Title: Cysteine, glutathione and one-carbon metabolites in Pten knockout versus wild-type mouse embryonic fibroblasts

Mouse embryonic fibroblasts lacking the tumour suppressor Pten were compared with Pten wild-type fibroblasts under the same culture conditions, using a targeted panel of sulfur-amino-acid, glutathione, folate and choline pathway metabolites. Loss of PTEN activates AKT, which inhibits GSK3beta and stabilizes NRF2, a transcription factor that induces the cystine/glutamate antiporter xCT. Imported cystine is reduced to cysteine, which gamma-glutamylcysteine synthetase and glutathione synthetase turn into glutathione.

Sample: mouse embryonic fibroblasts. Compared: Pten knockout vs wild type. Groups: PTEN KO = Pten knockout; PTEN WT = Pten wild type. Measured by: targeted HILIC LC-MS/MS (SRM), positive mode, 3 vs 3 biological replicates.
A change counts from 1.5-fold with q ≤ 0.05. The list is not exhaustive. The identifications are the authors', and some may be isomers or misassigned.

Of 16 compounds tested, 13 were higher and none lower in “PTEN KO” than in “PTEN WT”.

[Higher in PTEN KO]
Name	Fold
Cystine	5.9×
gamma-Glutamylcysteine	4.3×
CDP-choline	4.2×
Glutathione	4×
S-Adenosylmethioninamine	3.8×
Cysteine	3.1×
S-Adenosylmethionine	3×
Homocysteine	2.9×
7,8-Dihydrofolic acid	2.8×
CDP-ethanolamine	2.5×
Phosphorylcholine	2.4×
S-Ribosyl-L-homocysteine	2.3×
Choline	1.8×

Cystine shows the largest increase, and gamma-glutamylcysteine, glutathione and cysteine, the route from cystine import to glutathione synthesis, also rise about three- to fourfold. Methionine-cycle metabolites such as S-adenosylmethionine and homocysteine, and CDP-choline, also rise, but betaine is not among the increased metabolites. Because nearly every metabolite in this small panel is higher, some of the rise could reflect a difference in cell amount or size between the two lines.